== Thioredoxin-like 3-2, chloroplastic (WCRKC2) in Arabidopsis thaliana ==

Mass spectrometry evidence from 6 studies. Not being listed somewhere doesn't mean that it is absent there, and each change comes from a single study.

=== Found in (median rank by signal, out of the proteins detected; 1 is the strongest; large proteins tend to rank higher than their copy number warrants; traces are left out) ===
  whole plant: #3200 of 8500 (2 studies, 2400 to 4100)
  seedling: #3700 of 6100 (4 studies, 2400 to 4500)

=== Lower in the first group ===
  nitrogen starvation vs control with nitrogen, in atg5 knockout — Arabidopsis thaliana plants — 2.6x (n=4)